**Shisa2 Protein shisa-2 homolog, Mus musculus**

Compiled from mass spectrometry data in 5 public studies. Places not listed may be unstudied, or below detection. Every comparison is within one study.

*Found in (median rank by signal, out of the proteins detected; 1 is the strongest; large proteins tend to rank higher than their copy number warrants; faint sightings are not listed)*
* mast cells: #3700 of 6600 (1 study)

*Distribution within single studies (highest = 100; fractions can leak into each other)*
* fractions of neural stem cells: whole 100, nucleus 94, cytosol 42

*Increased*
* mouse MIN6 pancreatic beta-cells; Tmed6 knockdown vs control: 1.7x (n=4)

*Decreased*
* EpCAM+ colonic epithelial cells sorted from distal colon of C57BL/6 mice; wild-type C. rodentium-attached cells (6 dpi) vs uninfected: 2.6x (n=3)
* EpCAM+ colonic epithelial cells sorted from distal colon of C57BL/6 mice; CRM12 C. rodentium-attached cells (6 dpi) vs uninfected: 2.1x (n=3)
* intestinal epithelial cells isolated from the colon of mice; wild-type Citrobacter rodentium infection vs uninfected: 1.9x (n=2)
* cultured primary mouse mast cells; IgE and IL-33 vs untreated: 2.3x (n=4)
* cultured primary mouse mast cells; IgE, IL-4 and IL-33 vs untreated: 1.7x (n=4)

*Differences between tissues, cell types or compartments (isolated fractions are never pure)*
* mouse neural stem cells; nucleus vs cytosol: 2.1x higher (n=4)